Title: Universal stress protein Rv3134c (Rv3134c), Mycobacterium tuberculosis

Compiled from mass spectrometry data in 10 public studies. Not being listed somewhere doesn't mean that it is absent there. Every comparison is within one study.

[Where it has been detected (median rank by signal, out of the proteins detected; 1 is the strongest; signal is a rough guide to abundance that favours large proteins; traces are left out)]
• cultured cells — rank 580 of 2100 (10 studies, middle half 340 to 720)

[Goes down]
• Mycobacterium tuberculosis H37Ra cells grown in 7H9 medium with OADC | corramycin (0.125x MIC, 5 d) vs DMSO | 4.3x (n=4)
• cell lysate of Mycobacterium tuberculosis clinical isolate S169 cultures | acid stress pH 4.5 vs pH 6.5 | 40x (n=3)
• culture supernatant of Mycobacterium tuberculosis | streptomycin and telaprevir vs streptomycin alone | 1.6x (n=3)